## esyt2a – Extended synaptotagmin-2-A isoform X1, Danio rerio [A0A8M2BIQ8]

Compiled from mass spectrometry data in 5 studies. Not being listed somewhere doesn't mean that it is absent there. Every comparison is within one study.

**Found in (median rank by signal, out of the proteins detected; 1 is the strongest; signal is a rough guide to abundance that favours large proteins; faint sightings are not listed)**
PAC2 cells | #1200 of 6400 (1 study)
liver | #2300 of 5200 (1 study)
larval trunk | #3300 of 5700 (1 study)
atrium | #3700 of 5300 (1 study)
embryo | #4700 of 7700 (1 study)